## PF3D7_0803600.1 – GRAM domain-containing protein, Plasmodium falciparum

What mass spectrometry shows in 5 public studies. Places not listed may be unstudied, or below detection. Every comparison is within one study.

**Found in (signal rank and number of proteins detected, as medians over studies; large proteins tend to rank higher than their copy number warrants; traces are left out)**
- gametocytes  #2200 of 4300 (1 study)
- cultured cells  #2300 of 3500 (1 study)
- asexual blood stage (Plasmodium falciparum with Homo sapiens)  #3800 of 5900 (1 study)

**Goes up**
- Plasmodium falciparum IGP2 gametocytes in cultured human red blood cells; DPL deletion vs wild type, day 9: 1.7× (n=4)

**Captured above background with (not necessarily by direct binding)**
- streptavidin pull-downs from Plasmodium falciparum 3D7 blood-stage parasites expressing 2xFKBP-PfVAP and FRB-miniTurbo; rapalog-induced miniTurbo recruitment to PfVAP vs no rapalog: 3.4× (n=3)
- streptavidin pull-downs from schizont-stage Plasmodium falciparum NF54 parasites cultured in human erythrocytes; PfSAMS-GFP-BirA pull-down vs wild-type NF54 control pull-down: quantified only in PfSAMS BioID (n=3)